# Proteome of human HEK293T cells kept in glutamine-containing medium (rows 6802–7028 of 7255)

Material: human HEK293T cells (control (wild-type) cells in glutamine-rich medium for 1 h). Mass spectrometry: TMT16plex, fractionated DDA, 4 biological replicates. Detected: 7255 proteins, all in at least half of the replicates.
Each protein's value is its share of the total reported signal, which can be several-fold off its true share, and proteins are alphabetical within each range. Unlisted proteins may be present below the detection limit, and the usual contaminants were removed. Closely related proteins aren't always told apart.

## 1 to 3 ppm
* ATP-binding cassette sub-family B member 6 (ABCB6) [Q9NP58]
* Protein ABHD13 (ABHD13) [Q7L211]
* tRNA-specific adenosine deaminase 1 (ADAT1) [Q9BUB4]
* 1-acyl-sn-glycerol-3-phosphate acyltransferase gamma (AGPAT3) [Q9NRZ7]
* Ankyrin repeat domain-containing protein 10 (ANKRD10) [Q9NXR5]
* Ankyrin repeat domain-containing protein 13C (ANKRD13C) [Q8N6S4]
* Ankyrin repeat domain-containing protein 50 (ANKRD50) [Q9ULJ7]
* AP-4 complex subunit epsilon-1 (AP4E1) [Q9UPM8]
* Amyloid-beta A4 precursor protein-binding family A member 2 (APBA2) [Q99767]
* DNA-(apurinic or apyrimidinic site) endonuclease 2 (APEX2) [Q9UBZ4]
* Activity-regulated cytoskeleton-associated protein (ARC) [Q7LC44]
* Rho GTPase-activating protein 11A (ARHGAP11A) [Q6P4F7]
* Rho guanine nucleotide exchange factor 39 (ARHGEF39) [Q8N4T4]
* Cyclic AMP-dependent transcription factor ATF-6 alpha (ATF6) [P18850]
* Copper-transporting ATPase 2 (ATP7B) [P35670]
* Ataxin-1-like (ATXN1L) [P0C7T5]
* Autism susceptibility gene 2 protein (AUTS2) [Q8WXX7]
* Beta-1,4-galactosyltransferase 3 (B4GALT3) [O60512]
* Bcl2-associated agonist of cell death (BAD) [Q92934]
* Biogenesis of lysosome-related organelles complex 1 subunit 6 (BLOC1S6) [Q9UL45]
* Protein aurora borealis (BORA) [Q6PGQ7]
* Breast cancer type 2 susceptibility protein (BRCA2) [P51587]
* UPF0235 protein C15orf40 (C15orf40) [Q8WUR7]
* Glycoprotein-N-acetylgalactosamine 3-beta-galactosyltransferase 1 (C1GALT1) [Q9NS00]
* Carbonic anhydrase 13 (CA13) [Q8N1Q1]
* Voltage-dependent calcium channel subunit alpha-2/delta-2 (CACNA2D2) [Q9NY47]
* Calcium/calmodulin-dependent protein kinase type 1D (CAMK1D) [Q8IU85]
* Protein CBFA2T2 (CBFA2T2) [O43439]
* Centrosomal protein CCDC61 (CCDC61) [Q9Y6R9]
* Coiled-coil domain-containing protein 77 (CCDC77) [Q9BR77]
* Cyclin-dependent kinase 11A (CDK11A) [Q9UQ88]
* Cysteine-rich DPF motif domain-containing protein 1 (CDPF1) [Q6NVV7]
* Cell surface hyaluronidase CEMIP2 (CEMIP2) [Q9UHN6]
* Centromere protein I (CENPI) [Q92674]
* Centrosomal protein of 152 kDa (CEP152) [O94986]
* Centrosomal protein of 170 kDa protein B (CEP170B) [Q9Y4F5]
* Centrosomal protein CEP57L1 (CEP57L1) [Q8IYX8]
* Chondroitin sulfate glucuronyltransferase (CHPF2) [Q9P2E5]
* Carbohydrate sulfotransferase 10 (CHST10) [O43529]
* Dual specificity protein kinase CLK4 (CLK4) [Q9HAZ1]
* Protein CLN8 (CLN8) [Q9UBY8]
* Contactin-associated protein-like 2 (CNTNAP2) [Q9UHC6]
* Cryptochrome-1 (CRY1) [Q16526]
* Very large A-kinase anchor protein (CRYBG3) [Q68DQ2]
* Cytochrome b-245 light chain (CYBA) [P13498]
* Protein DBF4 homolog B (DBF4B) [Q8NFT6]
* Serine/threonine-protein kinase DCLK2 (DCLK2) [Q8N568]
* DENN domain-containing protein 1A (DENND1A) [Q8TEH3]
* DENN domain-containing protein 4B (DENND4B) [O75064]
* Disco-interacting protein 2 homolog C (DIP2C) [Q9Y2E4]
* Distal membrane-arm assembly complex protein 2 (DMAC2) [Q9NW81]
* Dystrophia myotonica WD repeat-containing protein (DMWD) [Q09019]
* DnaJ homolog subfamily C member 14 (DNAJC14) [Q6Y2X3]
* tRNA-uridine aminocarboxypropyltransferase 1 (DTWD1) [Q8N5C7]
* EF-hand calcium-binding domain-containing protein 7 (EFCAB7) [A8K855]
* Ephrin-A5 (EFNA5) [P52803]
* Ephrin-B2 (EFNB2) [P52799]
* EH domain-containing protein 2 (EHD2) [Q9NZN4]
* Enkurin domain-containing protein 1 (ENKD1) [Q9H0I2]
* Ephrin type-B receptor 2 (EPHB2) [P29323]
* ERBB receptor feedback inhibitor 1 (ERRFI1) [Q9UJM3]
* Protein FAM161A (FAM161A) [Q3B820]
* Protein FAM219A (FAM219A) [Q8IW50]
* Protein FAM83B (FAM83B) [Q5T0W9]
* Protein FAM83G (FAM83G) [A6ND36]
* Fibrillin-2 (FBN2) [P35556]
* F-box only protein 42 (FBXO42) [Q6P3S6]
* F-box/WD repeat-containing protein 9 (FBXW9) [Q5XUX1]
* Fasciculation and elongation protein zeta-2 (FEZ2) [Q9UHY8]
* FYVE, RhoGEF and PH domain-containing protein 4 (FGD4) [Q96M96]
* Forkhead box protein J3 (FOXJ3) [Q9UPW0]
* FRAS1-related extracellular matrix protein 2 (FREM2) [Q5SZK8]
* FERM and PDZ domain-containing protein 4 (FRMPD4) [Q14CM0]
* GRB10-interacting GYF protein 1 (GIGYF1) [O75420]
* Zinc finger protein GLI2 (GLI2) [P10070]
* Glucosamine-6-phosphate deaminase 2 (GNPDA2) [Q8TDQ7]
* Glypican-1 (GPC1) [P35052]
* Neuronal membrane glycoprotein M6-a (GPM6A) [P51674]
* Protein GPR108 (GPR108) [Q9NPR9]
* General transcription factor II-I repeat domain-containing protein 1 (GTF2IRD1) [Q9UHL9]
* General transcription factor 3C polypeptide 6 (GTF3C6) [Q969F1]
* Histone deacetylase 8 (HDAC8) [Q9BY41]
* Methyltransferase HEMK2 (HEMK2) [Q9Y5N5]
* Homeobox protein Hox-B9 (HOXB9) [P17482]
* Immunoglobulin superfamily member 3 (IGSF3) [O75054]
* Inositol polyphosphate-5-phosphatase A (INPP5A) [Q14642]
* Phosphatidylinositide phosphatase SAC2 (INPP5F) [Q9Y2H2]
* T-cell immunomodulatory protein (ITFG1) [Q8TB96]
* KICSTOR complex protein ITFG2 (ITFG2) [Q969R8]
* Inositol-trisphosphate 3-kinase A (ITPKA) [P23677]
* Transcription factor JunB (JUNB) [P17275]
* KAT8 regulatory NSL complex subunit 2 (KANSL2) [Q9H9L4]
* Lysine-specific demethylase 4D (KDM4D) [Q6B0I6]
* E3 SUMO-protein ligase KIAA1586 (KIAA1586) [Q9HCI6]
* Kelch-like protein 12 (KLHL12) [Q53G59]
* Kelch-like protein 26 (KLHL26) [Q53HC5]
* Kelch-like protein 42 (KLHL42) [Q9P2K6]
* Protein KRBA1 (KRBA1) [A5PL33]
* Lipoyl amidotransferase LIPT1, mitochondrial (LIPT1) [Q9Y234]
* Ligand of Numb protein X 2 (LNX2) [Q8N448]
* Phosphatidate phosphatase LPIN2 (LPIN2) [Q92539]
* Leucine-rich repeat and calponin homology domain-containing protein 4 (LRCH4) [O75427]
* Leucine-rich repeats and immunoglobulin-like domains protein 1 (LRIG1) [Q96JA1]
* U7 snRNA-associated Sm-like protein LSm11 (LSM11) [P83369]
* LysM and putative peptidoglycan-binding domain-containing protein 3 (LYSMD3) [Q7Z3D4]
* Protein MANBAL (MANBAL) [Q9NQG1]
* Dual specificity mitogen-activated protein kinase kinase 5 (MAP2K5) [Q13163]
* Mitogen-activated protein kinase 13 (MAPK13) [O15264]
* Histone-lysine N-methyltransferase MECOM (MECOM) [Q03112]
* Protein-L-histidine N-pros-methyltransferase (METTL9) [Q9H1A3]
* rRNA methyltransferase 1, mitochondrial (MRM1) [Q6IN84]
* Transcription termination factor 1, mitochondrial (MTERF1) [Q99551]
* Translation initiation factor IF-3, mitochondrial (MTIF3) [Q9H2K0]
* Myotubularin-related protein 10 (MTMR10) [Q9NXD2]
* Peptide chain release factor 1-like, mitochondrial (MTRF1L) [Q9UGC7]
* NEDD4-binding protein 2-like 2 (N4BP2L2) [Q92802]
* Protein NCBP2AS2 (NCBP2AS2) [Q69YL0]
* Nck-associated protein 5-like (NCKAP5L) [Q9HCH0]
* NADH dehydrogenase [ubiquinone] flavoprotein 3, mitochondrial (NDUFV3) [P56181]
* Nuclear factor of activated T-cells, cytoplasmic 2 (NFATC2) [Q13469]
* Nuclear factor 1 C-type (NFIC) [P08651]
* Nuclear factor 1 X-type (NFIX) [Q14938]
* Nidogen-1 (NID1) [P14543]
* NF-kappa-B inhibitor-interacting Ras-like protein 1 (NKIRAS1) [Q9NYS0]
* GATOR1 complex protein NPRL3 (NPRL3) [Q12980]
* COUP transcription factor 1 (NR2F1) [P10589]
* Neuronal cell adhesion molecule (NRCAM) [Q92823]
* tRNA (cytosine(34)-C(5))-methyltransferase, mitochondrial (NSUN3) [Q9H649]
* Opioid growth factor receptor-like protein 1 (OGFRL1) [Q5TC84]
* Oxysterol-binding protein-related protein 10 (OSBPL10) [Q9BXB5]
* Protein-L-isoaspartate O-methyltransferase domain-containing protein 2 (PCMTD2) [Q9NV79]
* p53 and DNA damage-regulated protein 1 (PDRG1) [Q9NUG6]
* PHD finger protein 12 (PHF12) [Q96QT6]
* PHD finger protein 20 (PHF20) [Q9BVI0]
* PRKCA-binding protein (PICK1) [Q9NRD5]
* Phosphatidylinositol N-acetylglucosaminyltransferase subunit Q (PIGQ) [Q9BRB3]
* Protein PIMREG (PIMREG) [Q9BSJ6]
* Serine/threonine-protein kinase N3 (PKN3) [Q6P5Z2]
* Zinc finger protein PLAGL2 (PLAGL2) [Q9UPG8]
* Inactive phospholipase C-like protein 2 (PLCL2) [Q9UPR0]
* Pleckstrin homology domain-containing family A member 2 (PLEKHA2) [Q9HB19]
* Pleckstrin homology domain-containing family F member 1 (PLEKHF1) [Q96S99]
* Pleckstrin homology domain-containing family H member 3 (PLEKHH3) [Q7Z736]
* Liprin-alpha-3 (PPFIA3) [O75145]
* Protein phosphatase 1 regulatory subunit 3E (PPP1R3E) [Q9H7J1]
* Protein phosphatase PTC7 homolog (PPTC7) [Q8NI37]
* PRELI domain-containing protein 1, mitochondrial (PRELID1) [Q9Y255]
* DNA-directed primase/polymerase protein (PRIMPOL) [Q96LW4]
* Phosphatidylserine synthase 2 (PTDSS2) [Q9BVG9]
* Receptor-type tyrosine-protein phosphatase eta (PTPRJ) [Q12913]
* RB-associated KRAB zinc finger protein (RBAK) [Q9NYW8]
* Probable RNA-binding protein 18 (RBM18) [Q96H35]
* RNA-binding protein 4B (RBM4B) [Q9BQ04]
* RNA-binding motif, single-stranded-interacting protein 3 (RBMS3) [Q6XE24]
* RNA exonuclease 1 homolog (REXO1) [Q8N1G1]
* E3 ubiquitin-protein ligase RFWD3 (RFWD3) [Q6PCD5]
* Ral guanine nucleotide dissociation stimulator-like 2 (RGL2) [O15211]
* Rhomboid domain-containing protein 3 (RHBDD3) [Q9Y3P4]
* Inactive rhomboid protein 2 (RHBDF2) [Q6PJF5]
* Regulator of microtubule dynamics protein 2 (RMDN2) [Q96LZ7]
* E3 ubiquitin-protein ligase RNF139 (RNF139) [Q8WU17]
* E3 ubiquitin-protein ligase RNF4 (RNF4) [P78317]
* Roundabout homolog 1 (ROBO1) [Q9Y6N7]
* Ribosomal protein eL22-like (RPL22L1) [Q6P5R6]
* Protein Bop (RTL10) [Q7L3V2]
* Histone deacetylase complex subunit SAP30L (SAP30L) [Q9HAJ7]
* Selenoprotein N (SELENON) [Q9NZV5]
* Serine incorporator 1 (SERINC1) [Q9NRX5]
* E3 ubiquitin-protein ligase SH3RF1 (SH3RF1) [Q7Z6J0]
* Protein Shroom3 (SHROOM3) [Q8TF72]
* Signal-induced proliferation-associated 1-like protein 2 (SIPA1L2) [Q9P2F8]
* Apoptosis regulatory protein Siva (SIVA1) [O15304]
* Solute carrier family 15 member 4 (SLC15A4) [Q8N697]
* Solute carrier family 25 member 32 (SLC25A32) [Q9H2D1]
* Solute carrier family 2, facilitated glucose transporter member 8 (SLC2A8) [Q9NY64]
* Solute carrier family 35 member F6 (SLC35F6) [Q8N357]
* Sodium- and chloride-dependent GABA transporter 3 (SLC6A11) [P48066]
* Sodium- and chloride-dependent taurine transporter (SLC6A6) [P31641]
* Protein SLX4IP (SLX4IP) [Q5VYV7]
* Small integral membrane protein 13 (SMIM13) [P0DJ93]
* snRNA-activating protein complex subunit 1 (SNAPC1) [Q16533]
* Sorting nexin-21 (SNX21) [Q969T3]
* Sortilin-related receptor (SORL1) [Q92673]
* Transcription factor SOX-13 (SOX13) [Q9UN79]
* Spindle and centriole-associated protein 1 (SPICE1) [Q8N0Z3]
* Protein spire homolog 1 (SPIRE1) [Q08AE8]
* SPRY domain-containing protein 3 (SPRYD3) [Q8NCJ5]
* Serine/threonine-protein kinase 36 (STK36) [Q9NRP7]
* Stonin-1 (STON1) [Q9Y6Q2]
* Sulfotransferase 1C4 (SULT1C4) [O75897]
* Rho GTPase-activating protein SYDE1 (SYDE1) [Q6ZW31]
* TBC1 domain family member 14 (TBC1D14) [Q9P2M4]
* TBC1 domain family member 25 (TBC1D25) [Q3MII6]
* T-cell activation inhibitor, mitochondrial (TCAIM) [Q8N3R3]
* Tubulin epsilon and delta complex protein 1 (TEDC1) [Q86SX3]
* Tubulin epsilon and delta complex protein 2 (TEDC2) [Q7L2K0]
* Transcription factor E3 (TFE3) [P19532]
* Transforming growth factor beta-1 proprotein (TGFB1) [P01137]
* Serine/threonine-protein kinase tousled-like 1 (TLK1) [Q9UKI8]
* Transmembrane protein 128 (TMEM128) [Q5BJH2]
* Transmembrane protein 94 (TMEM94) [Q12767]
* Transmembrane protein 9B (TMEM9B) [Q9NQ34]
* Trimethyllysine dioxygenase, mitochondrial (TMLHE) [Q9NVH6]
* TNFAIP3-interacting protein 1 (TNIP1) [Q15025]
* E3 ubiquitin-protein ligase TRAF7 (TRAF7) [Q6Q0C0]
* E3 ubiquitin-protein ligase TRIM13 (TRIM13) [O60858]
* tRNA (uracil-5-)-methyltransferase homolog B (TRMT2B) [Q96GJ1]
* Trophinin (TRO) [Q12816]
* Ubiquitin-protein ligase E3B (UBE3B) [Q7Z3V4]
* E3 ubiquitin-protein ligase E3D (UBE3D) [Q7Z6J8]
* Guanine nucleotide exchange factor VAV3 (VAV3) [Q9UKW4]
* Transcription cofactor vestigial-like protein 4 (VGLL4) [Q14135]
* WD repeat-containing protein 20 (WDR20) [Q8TBZ3]
* Xylosyltransferase 2 (XYLT2) [Q9H1B5]
* Carbohydrate deacetylase (YDJC) [A8MPS7]
* Protein YIF1A (YIF1A) [O95070]
* Zinc finger and BTB domain-containing protein 24 (ZBTB24) [O43167]
* Zinc finger and BTB domain-containing protein 39 (ZBTB39) [O15060]
* rRNA N(6)-adenosine-methyltransferase ZCCHC4 (ZCCHC4) [Q9H5U6]
* Zinc finger homeobox protein 3 (ZFHX3) [Q15911]
* Zinc finger protein 317 (ZNF317) [Q96PQ6]
* Zinc finger protein 414 (ZNF414) [Q96IQ9]
* Zinc finger protein 746 (ZNF746) [Q6NUN9]
* Zinc finger protein 76 (ZNF76) [P36508]
* Zinc finger protein 827 (ZNF827) [Q17R98]
* Ubiquitin thioesterase ZRANB1 (ZRANB1) [Q9UGI0]
* Zinc finger protein ZXDC (ZXDC) [Q2QGD7]